Transport and golgi organization 6 homolog (TANGO6) in Sus scrofa [A0A287BPU8]

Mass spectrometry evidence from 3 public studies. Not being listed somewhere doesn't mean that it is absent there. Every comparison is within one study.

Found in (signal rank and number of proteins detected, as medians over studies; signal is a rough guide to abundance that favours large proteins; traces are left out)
  pituitary gland: #3800 of 6400 (1 study)
  pancreatic ductal organoids: #4900 of 8300 (1 study)

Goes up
  6 months vs 0 months old, large-body Lijiang pigs [longissimus dorsi muscle of large-body Lijiang pigs]: 1.6× (n=3)